Title: RBCS1 – Ribulose bisphosphate carboxylase small subunit, chloroplastic 1 in Chlamydomonas reinhardtii

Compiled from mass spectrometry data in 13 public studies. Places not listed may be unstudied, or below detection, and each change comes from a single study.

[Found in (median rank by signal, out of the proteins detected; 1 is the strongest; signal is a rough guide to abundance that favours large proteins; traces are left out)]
• cultured cells | no. 13 of 2700 (11 studies, middle half 5 to 320)

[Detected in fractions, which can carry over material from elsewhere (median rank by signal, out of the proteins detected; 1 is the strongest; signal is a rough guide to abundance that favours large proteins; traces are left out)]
• chloroplasts, low-density membrane | no. 7 of 210 (1 study)
• chloroplasts, thylakoid membranes | no. 83 of 380 (1 study)
• cultured cells, membranes | no. 250 of 1800 (1 study)

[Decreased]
• 0.2 M NaCl for 18 h vs time-matched control without added NaCl — cultures of Chlamydomonas reinhardtii low-starch strain CC-4325 sta1-1 grown in TAP medium — 1.3× (n=2)

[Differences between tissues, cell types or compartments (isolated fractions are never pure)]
• low-density membrane vs thylakoid membrane — chloroplast membrane fractions from Chlamydomonas reinhardtii cells — 38× higher (n=2)